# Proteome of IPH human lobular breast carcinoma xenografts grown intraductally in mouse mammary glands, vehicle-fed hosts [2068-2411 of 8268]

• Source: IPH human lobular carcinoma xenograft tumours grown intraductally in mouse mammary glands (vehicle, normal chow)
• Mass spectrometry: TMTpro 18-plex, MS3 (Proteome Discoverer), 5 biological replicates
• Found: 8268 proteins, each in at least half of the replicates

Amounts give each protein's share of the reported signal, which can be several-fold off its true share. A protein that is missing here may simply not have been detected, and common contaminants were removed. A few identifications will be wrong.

Hdgf (Hepatoma-derived growth factor) from Mus musculus: 0.014%; Calr (Calreticulin) from Mus musculus: 0.014%; CHID1 (Chitinase domain-containing protein 1) from Homo sapiens: 0.014%; SULT1A4 (Sulfotransferase 1A4) from Homo sapiens: 0.014%; H2-Aa (H-2 class II histocompatibility antigen, A-D alpha chain) from Mus musculus: 0.014%; PIH1D1 (PIH1 domain-containing protein 1) from Homo sapiens: 0.014%; ACAA2 (3-ketoacyl-CoA thiolase, mitochondrial) from Homo sapiens: 0.014%; RPL27 (Large ribosomal subunit protein eL27) from Homo sapiens: 0.014%; TBC1D5 (TBC1 domain family member 5) from Homo sapiens: 0.014%; SYNRG (Synergin gamma) from Homo sapiens: 0.014%; Hsp90aa1 (Heat shock protein HSP 90-alpha) from Mus musculus: 0.014%; PYCR2 (Pyrroline-5-carboxylate reductase 2) from Homo sapiens: 0.014%.
EIF1AX (Eukaryotic translation initiation factor 1A, X-chromosomal) from Homo sapiens: 0.014%; Vapb (Vesicle-associated membrane protein-associated protein B) from Mus musculus: 0.014%; ANP32E (Acidic leucine-rich nuclear phosphoprotein 32 family member E) from Homo sapiens: 0.014%; SPTLC1 (Serine palmitoyltransferase 1) from Homo sapiens: 0.014%; SURF6 (Surfeit locus protein 6) from Homo sapiens: 0.014%; NDUFAB1 (Acyl carrier protein, mitochondrial) from Homo sapiens: 0.014%; SETD3 (Actin-histidine N-methyltransferase) from Homo sapiens: 0.014%; Serpinb5 (Serpin B5) from Mus musculus: 0.014%; Fhl1 (Four and a half LIM domains protein 1) from Mus musculus: 0.014%; Vat1 (Synaptic vesicle membrane protein VAT-1 homolog) from Mus musculus: 0.014%; Cstb (Cystatin-B) from Mus musculus: 0.014%; RBM14 (RNA-binding protein 14) from Homo sapiens: 0.014%.
ALG1 (Chitobiosyldiphosphodolichol beta-mannosyltransferase) from Homo sapiens: 0.014%; EPHX2 (Bifunctional epoxide hydrolase 2) from Homo sapiens: 0.014%; LARS2 (Leucine--tRNA ligase, mitochondrial) from Homo sapiens: 0.014%; CNPY3 (Protein canopy homolog 3) from Homo sapiens: 0.014%; ANXA3 (Annexin A3) from Homo sapiens: 0.014%; SNRPD3 (Small nuclear ribonucleoprotein Sm D3) from Homo sapiens: 0.014%; DHODH (Dihydroorotate dehydrogenase (quinone), mitochondrial) from Homo sapiens: 0.014%; RUFY1 (RUN and FYVE domain-containing protein 1) from Homo sapiens: 0.014%; NPEPPS (Puromycin-sensitive aminopeptidase) from Homo sapiens: 0.014%; NECTIN4 (Nectin-4) from Homo sapiens: 0.014%; Acaa1a (3-ketoacyl-CoA thiolase A, peroxisomal) from Mus musculus: 0.014%; Clu (Clusterin) from Mus musculus: 0.014%.
Clec10a (C-type lectin domain family 10 member A) from Mus musculus: 0.014%; PSMB3 (Proteasome subunit beta type-3) from Homo sapiens: 0.014%; SEL1L (Protein sel-1 homolog 1) from Homo sapiens: 0.014%; ABHD14B (Putative protein-lysine deacylase ABHD14B) from Homo sapiens: 0.014%; Actn3 (Alpha-actinin-3) from Mus musculus: 0.014%; RRP9 (U3 small nucleolar RNA-interacting protein 2) from Homo sapiens: 0.014%; Rab24 (Ras-related protein Rab-24) from Mus musculus: 0.014%; SP6 (Transcription factor Sp6) from Homo sapiens: 0.014%; CREBBP (CREB-binding protein) from Homo sapiens: 0.014%; RALB (Ras-related protein Ral-B) from Homo sapiens: 0.014%; MSH6 (DNA mismatch repair protein Msh6) from Homo sapiens: 0.014%; Aak1 (AP2-associated protein kinase 1) from Mus musculus: 0.013%.
DYNC1LI1 (Cytoplasmic dynein 1 light intermediate chain 1) from Homo sapiens: 0.013%; MT-ND4 (NADH-ubiquinone oxidoreductase chain 4) from Homo sapiens: 0.013%; PEPD (Xaa-Pro dipeptidase) from Homo sapiens: 0.013%; ACTC1 (Actin, alpha cardiac muscle 1) from Homo sapiens: 0.013%; GLRX5 (Glutaredoxin-related protein 5, mitochondrial) from Homo sapiens: 0.013%; ERP44 (Endoplasmic reticulum resident protein 44) from Homo sapiens: 0.013%; GON7 (EKC/KEOPS complex subunit GON7) from Homo sapiens: 0.013%; FAM177A1 (Protein FAM177A1) from Homo sapiens: 0.013%; Txndc5 (Thioredoxin domain-containing protein 5) from Mus musculus: 0.013%; RETREG2 (Reticulophagy regulator 2) from Homo sapiens: 0.013%; Hnrnph1 (Heterogeneous nuclear ribonucleoprotein H) from Mus musculus: 0.013%; REEP6 (Receptor expression-enhancing protein 6) from Homo sapiens: 0.013%.
Mrto4 (mRNA turnover protein 4 homolog) from Mus musculus: 0.013%; NMRAL1 (NmrA-like family domain-containing protein 1) from Homo sapiens: 0.013%; Wdr1 (WD repeat-containing protein 1) from Mus musculus: 0.013%; Rprd1b (Regulation of nuclear pre-mRNA domain-containing protein 1B) from Mus musculus: 0.013%; SMNDC1 (Survival of motor neuron-related-splicing factor 30) from Homo sapiens: 0.013%; PPP1R13L (RelA-associated inhibitor) from Homo sapiens: 0.013%; FRYL (Protein furry homolog-like) from Homo sapiens: 0.013%; NUP210 (Nuclear pore membrane glycoprotein 210) from Homo sapiens: 0.013%; MYO18A (Unconventional myosin-XVIIIa) from Homo sapiens: 0.013%; Hk2 (Hexokinase-2) from Mus musculus: 0.013%; SRRT (Serrate RNA effector molecule homolog) from Homo sapiens: 0.013%; Pygl (Glycogen phosphorylase, liver form) from Mus musculus: 0.013%.
Sntb2 (Beta-2-syntrophin) from Mus musculus: 0.013%; NPM1 (Nucleophosmin) from Homo sapiens: 0.013%; SLC12A7 (Solute carrier family 12 member 7) from Homo sapiens: 0.013%; FAM120C (Constitutive coactivator of PPAR-gamma-like protein 2) from Homo sapiens: 0.013%; VTI1B (Vesicle transport through interaction with t-SNAREs homolog 1B) from Homo sapiens: 0.013%; GLRX3 (Glutaredoxin-3) from Homo sapiens: 0.013%; Pycard (Apoptosis-associated speck-like protein containing a CARD) from Mus musculus: 0.013%; NAA25 (N-alpha-acetyltransferase 25, NatB auxiliary subunit) from Homo sapiens: 0.013%; AKT2 (RAC-beta serine/threonine-protein kinase) from Homo sapiens: 0.013%; Acox1 (Peroxisomal acyl-coenzyme A oxidase 1) from Mus musculus: 0.013%; SDHAF4 (Succinate dehydrogenase assembly factor 4, mitochondrial) from Homo sapiens: 0.013%; Ptprc (Receptor-type tyrosine-protein phosphatase C) from Mus musculus: 0.013%.
PCDH1 (Protocadherin-1) from Homo sapiens: 0.013%; Pgk1 (Phosphoglycerate kinase 1) from Mus musculus: 0.013%; CCDC12 (Coiled-coil domain-containing protein 12) from Homo sapiens: 0.013%; Nit2 (Omega-amidase NIT2) from Mus musculus: 0.013%; Mb (Myoglobin) from Mus musculus: 0.013%; Hyi (Putative hydroxypyruvate isomerase) from Mus musculus: 0.013%; Psma7 (Proteasome subunit alpha type-7) from Mus musculus: 0.013%; NELFE (Negative elongation factor E) from Homo sapiens: 0.013%; CSTF3 (Cleavage stimulation factor subunit 3) from Homo sapiens: 0.013%; ASPH (Aspartyl/asparaginyl beta-hydroxylase) from Homo sapiens: 0.013%; FAM20B (Glycosaminoglycan xylosylkinase) from Homo sapiens: 0.013%; Slc4a1 (Band 3 anion transport protein) from Mus musculus: 0.013%.
DCAF8 (DDB1- and CUL4-associated factor 8) from Homo sapiens: 0.013%; PLOD3 (Multifunctional procollagen lysine hydroxylase and glycosyltransferase LH3) from Homo sapiens: 0.013%; Mxra7 (Matrix-remodeling-associated protein 7) from Mus musculus: 0.013%; Cdv3 (Protein CDV3) from Mus musculus: 0.013%; DTYMK (Thymidylate kinase) from Homo sapiens: 0.013%; USP39 (Ubiquitin carboxyl-terminal hydrolase 39) from Homo sapiens: 0.013%; Sorbs2 (Sorbin and SH3 domain-containing protein 2) from Mus musculus: 0.013%; SCYL2 (SCY1-like protein 2) from Homo sapiens: 0.013%; Lmnb1 (Lamin-B1) from Mus musculus: 0.013%; Igfbp7 (Insulin-like growth factor-binding protein 7) from Mus musculus: 0.013%; IDH3A (Isocitrate dehydrogenase [NAD] subunit alpha, mitochondrial) from Homo sapiens: 0.013%; VARS2 (Valine--tRNA ligase, mitochondrial) from Homo sapiens: 0.013%.
ILKAP (Integrin-linked kinase-associated serine/threonine phosphatase 2C) from Homo sapiens: 0.013%; BCL2L13 (Bcl-2-like protein 13) from Homo sapiens: 0.013%; NRBP1 (Nuclear receptor-binding protein) from Homo sapiens: 0.013%; PMPCA (Mitochondrial-processing peptidase subunit alpha) from Homo sapiens: 0.013%; Cct5 (T-complex protein 1 subunit epsilon) from Mus musculus: 0.013%; EXOSC2 (Exosome complex component RRP4) from Homo sapiens: 0.013%; CTNNB1 (Catenin beta-1) from Homo sapiens: 0.013%; Nudt16 (U8 snoRNA-decapping enzyme) from Mus musculus: 0.013%; KGD4 (Alpha-ketoglutarate dehydrogenase component 4) from Homo sapiens: 0.013%; RHPN2 (Rhophilin-2) from Homo sapiens: 0.013%; CRELD1 (Protein disulfide isomerase CRELD1) from Homo sapiens: 0.013%; Stat1 (Signal transducer and activator of transcription 1) from Mus musculus: 0.013%.
OXCT1 (Succinyl-CoA:3-ketoacid coenzyme A transferase 1, mitochondrial) from Homo sapiens: 0.013%; Tmem68 (DGAT1/2-independent enzyme synthesizing storage lipids) from Mus musculus: 0.013%; PPP3R1 (Calcineurin subunit B type 1) from Homo sapiens: 0.013%; Nsfl1c (NSFL1 cofactor p47) from Mus musculus: 0.013%; Vtn (Vitronectin) from Mus musculus: 0.013%; EIF3G (Eukaryotic translation initiation factor 3 subunit G) from Homo sapiens: 0.013%; MGST1 (Microsomal glutathione S-transferase 1) from Homo sapiens: 0.013%; STX18 (Syntaxin-18) from Homo sapiens: 0.013%; Ckm (Creatine kinase M-type) from Mus musculus: 0.013%; BRI3BP (BRI3-binding protein) from Homo sapiens: 0.013%; Ckb (Creatine kinase B-type) from Mus musculus: 0.013%; ANP32A (Acidic leucine-rich nuclear phosphoprotein 32 family member A) from Homo sapiens: 0.013%.
TOX4 (TOX high mobility group box family member 4) from Homo sapiens: 0.013%; RNF14 (E3 ubiquitin-protein ligase RNF14) from Homo sapiens: 0.013%; Qdpr (Dihydropteridine reductase) from Mus musculus: 0.013%; DBN1 (Drebrin) from Homo sapiens: 0.013%; MTRR (Methionine synthase reductase) from Homo sapiens: 0.013%; CETN2 (Centrin-2) from Homo sapiens: 0.013%; NDUFA5 (NADH dehydrogenase [ubiquinone] 1 alpha subcomplex subunit 5) from Homo sapiens: 0.013%; MTM1 (Myotubularin) from Homo sapiens: 0.013%; COLGALT1 (Procollagen galactosyltransferase 1) from Homo sapiens: 0.013%; SKIC8 (Superkiller complex protein 8) from Homo sapiens: 0.013%; SDC1 (Syndecan-1) from Homo sapiens: 0.013%; PTPA (Serine/threonine-protein phosphatase 2A activator) from Homo sapiens: 0.013%.
Scd1 (Acyl-CoA desaturase 1) from Mus musculus: 0.013%; LACTB2 (Endoribonuclease LACTB2) from Homo sapiens: 0.013%; ABCD1 (ATP-binding cassette sub-family D member 1) from Homo sapiens: 0.013%; EIF1B (Eukaryotic translation initiation factor 1b) from Homo sapiens: 0.013%; APOA1 (Apolipoprotein A-I) from Homo sapiens: 0.013%; RPL15 (Large ribosomal subunit protein eL15) from Homo sapiens: 0.013%; APOOL (MICOS complex subunit MIC27) from Homo sapiens: 0.013%; DNAJA1 (DnaJ homolog subfamily A member 1) from Homo sapiens: 0.013%; Ctcf (Transcriptional repressor CTCF) from Mus musculus: 0.013%; STT3B (Dolichyl-diphosphooligosaccharide--protein glycosyltransferase subunit STT3B) from Homo sapiens: 0.013%; Pon3 (Serum paraoxonase/lactonase 3) from Mus musculus: 0.013%; RBM27 (RNA-binding protein 27) from Homo sapiens: 0.013%.
DFFA (DNA fragmentation factor subunit alpha) from Homo sapiens: 0.013%; MMAA (Methylmalonic aciduria type A protein, mitochondrial) from Homo sapiens: 0.013%; ACP2 (Lysosomal acid phosphatase) from Homo sapiens: 0.013%; Czib (CXXC motif containing zinc binding protein) from Mus musculus: 0.013%; C9orf78 (Splicing factor C9orf78) from Homo sapiens: 0.013%; Hmgn2 (Non-histone chromosomal protein HMG-17) from Mus musculus: 0.013%; Fam114a1 (Protein Noxp20) from Mus musculus: 0.013%; Sntb1 (Beta-1-syntrophin) from Mus musculus: 0.013%; FNTA (Protein farnesyltransferase/geranylgeranyltransferase type-1 subunit alpha) from Homo sapiens: 0.013%; Anxa2 (Annexin A2) from Mus musculus: 0.013%; HSPH1 (Heat shock protein 105 kDa) from Homo sapiens: 0.013%; Nudc (Nuclear migration protein nudC) from Mus musculus: 0.013%.
GIGYF2 (GRB10-interacting GYF protein 2) from Homo sapiens: 0.013%; MUC2 (Mucin-2) from Homo sapiens: 0.013%; TXNRD2 (Thioredoxin reductase 2, mitochondrial) from Homo sapiens: 0.013%; XPOT (Exportin-T) from Homo sapiens: 0.013%; MED17 (Mediator of RNA polymerase II transcription subunit 17) from Homo sapiens: 0.013%; MRPL50 (Large ribosomal subunit protein mL50) from Homo sapiens: 0.013%; CUTA (Protein CutA) from Homo sapiens: 0.013%; Ubqln2 (Ubiquilin-2) from Mus musculus: 0.013%; SCAF4 (SR-related and CTD-associated factor 4) from Homo sapiens: 0.013%; Ech1 (Delta(3,5)-Delta(2,4)-dienoyl-CoA isomerase, mitochondrial) from Mus musculus: 0.013%; TTC19 (Tetratricopeptide repeat protein 19, mitochondrial) from Homo sapiens: 0.013%; RPL36A (Large ribosomal subunit protein eL42) from Homo sapiens: 0.013%.
Map2k1 (Dual specificity mitogen-activated protein kinase kinase 1) from Mus musculus: 0.013%; TAF7 (Transcription initiation factor TFIID subunit 7) from Homo sapiens: 0.013%; MRPL9 (Large ribosomal subunit protein bL9m) from Homo sapiens: 0.013%; Lxn (Latexin) from Mus musculus: 0.013%; Pgd (6-phosphogluconate dehydrogenase, decarboxylating) from Mus musculus: 0.013%; NDRG3 (Protein NDRG3) from Homo sapiens: 0.013%; GMDS (GDP-mannose 4,6 dehydratase) from Homo sapiens: 0.013%; SPATA20 (Spermatogenesis-associated protein 20) from Homo sapiens: 0.013%; PKP3 (Plakophilin-3) from Homo sapiens: 0.013%; EFL1 (Elongation factor-like GTPase 1) from Homo sapiens: 0.013%; IKBKB (Inhibitor of nuclear factor kappa-B kinase subunit beta) from Homo sapiens: 0.013%; Dctn2 (Dynactin subunit 2) from Mus musculus: 0.013%.
UQCC1 (Ubiquinol-cytochrome c reductase complex assembly factor 1) from Homo sapiens: 0.013%; NGLY1 (Peptide-N(4)-(N-acetyl-beta-glucosaminyl)asparagine amidase) from Homo sapiens: 0.013%; Marcksl1 (MARCKS-related protein) from Mus musculus: 0.013%; Gsto1 (Glutathione S-transferase omega-1) from Mus musculus: 0.013%; PRCC (Proline-rich protein PRCC) from Homo sapiens: 0.013%; RPL13A (Large ribosomal subunit protein uL13) from Homo sapiens: 0.013%; FKBP8 (Peptidyl-prolyl cis-trans isomerase FKBP8) from Homo sapiens: 0.012%; PNKP (Bifunctional polynucleotide phosphatase/kinase) from Homo sapiens: 0.012%; CCDC90B (Coiled-coil domain-containing protein 90B, mitochondrial) from Homo sapiens: 0.012%; SFN (14-3-3 protein sigma) from Homo sapiens: 0.012%; TAF15 (TATA-binding protein-associated factor 2N) from Homo sapiens: 0.012%; TRAM1 (Translocating chain-associated membrane protein 1) from Homo sapiens: 0.012%.
NUDCD1 (NudC domain-containing protein 1) from Homo sapiens: 0.012%; Pfkm (ATP-dependent 6-phosphofructokinase, muscle type) from Mus musculus: 0.012%; RABAC1 (Prenylated Rab acceptor protein 1) from Homo sapiens: 0.012%; NHERF2 (Na(+)/H(+) exchange regulatory cofactor NHE-RF2) from Homo sapiens: 0.012%; Hdac2 (Histone deacetylase 2) from Mus musculus: 0.012%; NDUFAF3 (NADH dehydrogenase [ubiquinone] 1 alpha subcomplex assembly factor 3) from Homo sapiens: 0.012%; Gsr (Glutathione reductase, mitochondrial) from Mus musculus: 0.012%; TRIP10 (Cdc42-interacting protein 4) from Homo sapiens: 0.012%; SWAP70 (Switch-associated protein 70) from Homo sapiens: 0.012%; GATC (Glutamyl-tRNA(Gln) amidotransferase subunit C, mitochondrial) from Homo sapiens: 0.012%; Tufm (Elongation factor Tu, mitochondrial) from Mus musculus: 0.012%; ATAD3A (ATPase family AAA domain-containing protein 3A) from Homo sapiens: 0.012%.
REL (Proto-oncogene c-Rel) from Homo sapiens: 0.012%; CNN3 (Calponin-3) from Homo sapiens: 0.012%; HBS1L (HBS1-like protein) from Homo sapiens: 0.012%; NADK2 (NAD kinase 2, mitochondrial) from Homo sapiens: 0.012%; TIMM50 (Mitochondrial import inner membrane translocase subunit TIM50) from Homo sapiens: 0.012%; CCDC22 (Coiled-coil domain-containing protein 22) from Homo sapiens: 0.012%; TMEM33 (Transmembrane protein 33) from Homo sapiens: 0.012%; HACL1 (2-hydroxyacyl-CoA lyase 1) from Homo sapiens: 0.012%; FNBP1 (Formin-binding protein 1) from Homo sapiens: 0.012%; GAPVD1 (GTPase-activating protein and VPS9 domain-containing protein 1) from Homo sapiens: 0.012%; SFPQ (Splicing factor, proline- and glutamine-rich) from Homo sapiens: 0.012%; TM9SF2 (Transmembrane 9 superfamily member 2) from Homo sapiens: 0.012%.
EIF1AD (Probable RNA-binding protein EIF1AD) from Homo sapiens: 0.012%; NDUFS6 (NADH dehydrogenase [ubiquinone] iron-sulfur protein 6, mitochondrial) from Homo sapiens: 0.012%; ACE (Angiotensin-converting enzyme) from Homo sapiens: 0.012%; CCDC134 (Coiled-coil domain-containing protein 134) from Homo sapiens: 0.012%; COG4 (Conserved oligomeric Golgi complex subunit 4) from Homo sapiens: 0.012%; SLC25A35 (Solute carrier family 25 member 35) from Homo sapiens: 0.012%; KPNA1 (Importin subunit alpha-5) from Homo sapiens: 0.012%; DDX41 (Probable ATP-dependent RNA helicase DDX41) from Homo sapiens: 0.012%; Bcap31 (B-cell receptor-associated protein 31) from Mus musculus: 0.012%; Gstt2 (Glutathione S-transferase theta-2) from Mus musculus: 0.012%; KRI1 (Protein KRI1 homolog) from Homo sapiens: 0.012%; Metap2 (Methionine aminopeptidase 2) from Mus musculus: 0.012%.
BRIX1 (Ribosome biogenesis protein BRX1 homolog) from Homo sapiens: 0.012%; AP1G1 (AP-1 complex subunit gamma-1) from Homo sapiens: 0.012%; DCTPP1 (dCTP pyrophosphatase 1) from Homo sapiens: 0.012%; RABGGTA (Geranylgeranyl transferase type-2 subunit alpha) from Homo sapiens: 0.012%; RPL32 (Large ribosomal subunit protein eL32) from Homo sapiens: 0.012%; BTF3 (Transcription factor BTF3) from Homo sapiens: 0.012%; NENF (Neudesin) from Homo sapiens: 0.012%; Cycs (Cytochrome c, somatic) from Mus musculus: 0.012%; RAB23 (Ras-related protein Rab-23) from Homo sapiens: 0.012%; NUP107 (Nuclear pore complex protein Nup107) from Homo sapiens: 0.012%; DCAKD (Dephospho-CoA kinase domain-containing protein) from Homo sapiens: 0.012%; PFAS (Phosphoribosylformylglycinamidine synthase) from Homo sapiens: 0.012%.
RBSN (Rabenosyn-5) from Homo sapiens: 0.012%; LEMD2 (LEM domain-containing protein 2) from Homo sapiens: 0.012%; CCDC9 (Coiled-coil domain-containing protein 9) from Homo sapiens: 0.012%; Itga7 (Integrin alpha-7) from Mus musculus: 0.012%; SRSF5 (Serine/arginine-rich splicing factor 5) from Homo sapiens: 0.012%; Mdh1 (Malate dehydrogenase, cytoplasmic) from Mus musculus: 0.012%; EWSR1 (RNA-binding protein EWS) from Homo sapiens: 0.012%; Ddx1 (ATP-dependent RNA helicase DDX1) from Mus musculus: 0.012%; BCKDHB (2-oxoisovalerate dehydrogenase subunit beta, mitochondrial) from Homo sapiens: 0.012%; Snx5 (Sorting nexin-5) from Mus musculus: 0.012%; UACA (Uveal autoantigen with coiled-coil domains and ankyrin repeats) from Homo sapiens: 0.012%; EXOSC10 (Exosome complex component 10) from Homo sapiens: 0.012%.
RNASET2 (Ribonuclease T2) from Homo sapiens: 0.012%; DOCK6 (Dedicator of cytokinesis protein 6) from Homo sapiens: 0.012%; PSMG3 (Proteasome assembly chaperone 3) from Homo sapiens: 0.012%; TRIM56 (E3 ubiquitin-protein ligase TRIM56) from Homo sapiens: 0.012%; MYO1B (Unconventional myosin-Ib) from Homo sapiens: 0.012%; PPP1R8 (Nuclear inhibitor of protein phosphatase 1) from Homo sapiens: 0.012%; IL1RN (Interleukin-1 receptor antagonist protein) from Homo sapiens: 0.012%; CYB5B (Cytochrome b5 type B) from Homo sapiens: 0.012%; SUSD2 (Sushi domain-containing protein 2) from Homo sapiens: 0.012%; PLAA (Phospholipase A-2-activating protein) from Homo sapiens: 0.012%; Golm2 (Protein GOLM2) from Mus musculus: 0.012%; Ahcyl2 (Putative adenosylhomocysteinase 3) from Mus musculus: 0.012%.
EEF1E1 (Eukaryotic translation elongation factor 1 epsilon-1) from Homo sapiens: 0.012%; Metap1 (Methionine aminopeptidase 1) from Mus musculus: 0.012%; AKAP13 (A-kinase anchor protein 13) from Homo sapiens: 0.012%; RAB6A (Ras-related protein Rab-6A) from Homo sapiens: 0.012%; Prkcsh (Glucosidase 2 subunit beta) from Mus musculus: 0.012%; Itgb2 (Integrin beta-2) from Mus musculus: 0.012%; MRPL37 (Large ribosomal subunit protein mL37) from Homo sapiens: 0.012%; OXSM (3-oxoacyl-[acyl-carrier-protein] synthase, mitochondrial) from Homo sapiens: 0.012%; PGM1 (Phosphoglucomutase-1) from Homo sapiens: 0.012%; Nefh (Neurofilament heavy polypeptide) from Mus musculus: 0.012%; SARS1 (Serine--tRNA ligase, cytoplasmic) from Homo sapiens: 0.012%; Atp1a1 (Sodium/potassium-transporting ATPase subunit alpha-1) from Mus musculus: 0.012%.
Rps6ka3 (Ribosomal protein S6 kinase alpha-3) from Mus musculus: 0.012%; Acaa2 (3-ketoacyl-CoA thiolase, mitochondrial) from Mus musculus: 0.012%; Naxd (ATP-dependent (S)-NAD(P)H-hydrate dehydratase) from Mus musculus: 0.012%; Tppp3 (Tubulin polymerization-promoting protein family member 3) from Mus musculus: 0.012%; RNF170 (E3 ubiquitin-protein ligase RNF170) from Homo sapiens: 0.012%; DHX29 (ATP-dependent RNA helicase DHX29) from Homo sapiens: 0.012%; PPID (Peptidyl-prolyl cis-trans isomerase D) from Homo sapiens: 0.012%; Sdha (Succinate dehydrogenase [ubiquinone] flavoprotein subunit, mitochondrial) from Mus musculus: 0.012%; Aco1 (Cytoplasmic aconitate hydratase) from Mus musculus: 0.012%; Farsb (Phenylalanine--tRNA ligase beta subunit) from Mus musculus: 0.012%; SACM1L (Phosphatidylinositol-3-phosphatase SAC1) from Homo sapiens: 0.012%; KPNA4 (Importin subunit alpha-3) from Homo sapiens: 0.012%.
EXOSC7 (Exosome complex component RRP42) from Homo sapiens: 0.012%; Ecm1 (Extracellular matrix protein 1) from Mus musculus: 0.012%; NDUFS2 (NADH dehydrogenase [ubiquinone] iron-sulfur protein 2, mitochondrial) from Homo sapiens: 0.012%; TMEM63B (Mechanosensitive cation channel TMEM63B) from Homo sapiens: 0.012%; Ndrg1 (Protein NDRG1) from Mus musculus: 0.012%; MRPS5 (Small ribosomal subunit protein uS5m) from Homo sapiens: 0.012%; PKN2 (Serine/threonine-protein kinase N2) from Homo sapiens: 0.012%; Dmap1 (DNA methyltransferase 1-associated protein 1) from Mus musculus: 0.012%; NAGA (Alpha-N-acetylgalactosaminidase) from Homo sapiens: 0.012%; PAIP2 (Polyadenylate-binding protein-interacting protein 2) from Homo sapiens: 0.012%; PUDP (Pseudouridine-5'-phosphatase) from Homo sapiens: 0.012%; DNAAF5 (Dynein axonemal assembly factor 5) from Homo sapiens: 0.012%.
Itgav (Integrin alpha-V) from Mus musculus: 0.012%; Iscu (Iron-sulfur cluster assembly enzyme ISCU) from Mus musculus: 0.012%; Wars1 (Tryptophan--tRNA ligase, cytoplasmic) from Mus musculus: 0.012%; Hspa5 (Endoplasmic reticulum chaperone BiP) from Mus musculus: 0.012%; Add3 (Gamma-adducin) from Mus musculus: 0.012%; DHRS7B (Dehydrogenase/reductase SDR family member 7B) from Homo sapiens: 0.012%; Rwdd1 (RWD domain-containing protein 1) from Mus musculus: 0.012%; ZMYND8 (MYND-type zinc finger-containing chromatin reader ZMYND8) from Homo sapiens: 0.012%; EIF4G3 (Eukaryotic translation initiation factor 4 gamma 3) from Homo sapiens: 0.012%; AGK (Acylglycerol kinase, mitochondrial) from Homo sapiens: 0.012%; OXSR1 (Serine/threonine-protein kinase OSR1) from Homo sapiens: 0.012%; Pcca (Propionyl-CoA carboxylase alpha chain, mitochondrial) from Mus musculus: 0.012%.
NDUFS4 (NADH dehydrogenase [ubiquinone] iron-sulfur protein 4, mitochondrial) from Homo sapiens: 0.012%; CAP2 (Adenylyl cyclase-associated protein 2) from Homo sapiens: 0.012%; Tmsb4x (Thymosin beta-4) from Mus musculus: 0.012%; PPP2R2A (Serine/threonine-protein phosphatase 2A 55 kDa regulatory subunit B alpha isoform) from Homo sapiens: 0.012%; DMAC2L (ATP synthase subunit s, mitochondrial) from Homo sapiens: 0.012%; NT5DC3 (5'-nucleotidase domain-containing protein 3) from Homo sapiens: 0.012%; Efemp1 (EGF-containing fibulin-like extracellular matrix protein 1) from Mus musculus: 0.012%; PACSIN3 (Protein kinase C and casein kinase substrate in neurons protein 3) from Homo sapiens: 0.012%; Gap43 (Neuromodulin) from Mus musculus: 0.012%; Dync1i2 (Cytoplasmic dynein 1 intermediate chain 2) from Mus musculus: 0.012%; PIK3C2A (Phosphatidylinositol 4-phosphate 3-kinase C2 domain-containing subunit alpha) from Homo sapiens: 0.012%; WDR5 (WD repeat-containing protein 5) from Homo sapiens: 0.012%.
CHMP2A (Charged multivesicular body protein 2a) from Homo sapiens: 0.012%; NELFCD (Negative elongation factor C/D) from Homo sapiens: 0.012%; ETHE1 (Persulfide dioxygenase ETHE1, mitochondrial) from Homo sapiens: 0.012%; Ces1e (Carboxylesterase 1E) from Mus musculus: 0.012%; NUBP1 (Cytosolic Fe-S cluster assembly factor NUBP1) from Homo sapiens: 0.012%; GMPS (GMP synthase [glutamine-hydrolyzing]) from Homo sapiens: 0.012%; H2-K1 (H-2 class I histocompatibility antigen, K-D alpha chain) from Mus musculus: 0.012%; Lonp1 (Lon protease homolog, mitochondrial) from Mus musculus: 0.012%.